Gallus gallus RAD54L2, Uncharacterized protein

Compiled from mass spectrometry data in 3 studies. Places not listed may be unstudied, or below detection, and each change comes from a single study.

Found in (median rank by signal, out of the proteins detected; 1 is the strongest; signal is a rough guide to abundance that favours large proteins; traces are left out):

* midbrain — #3100 of 5800 (1 study)
* bursa of Fabricius (Gallus gallus with Reticuloendotheliosis virus) — #3900 of 5600 (1 study)

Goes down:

* chondrogenic micromass cultures from chicken embryonic limb bud chondroprogenitor cells; day 6 vs day 1 of chondrogenic culture: 2x (n=3)